**Vibrio cholerae epsD – Secretin GspD**

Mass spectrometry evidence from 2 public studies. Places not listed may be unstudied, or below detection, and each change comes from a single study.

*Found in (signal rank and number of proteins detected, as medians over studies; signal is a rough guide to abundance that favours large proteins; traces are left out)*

* cultured cells; rank 730 of 2200 (1 study)

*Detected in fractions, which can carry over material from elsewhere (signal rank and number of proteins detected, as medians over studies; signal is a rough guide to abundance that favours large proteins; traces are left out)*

* cultured cells, membranes; rank 360 of 1700 (1 study)

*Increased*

* rpoN knockout vs wild type [Vibrio cholerae cells]: 1.6-fold (n=4)
* rpoN knockout vs parent strain [Vibrio cholerae N16961 cells]: 1.3-fold (n=4)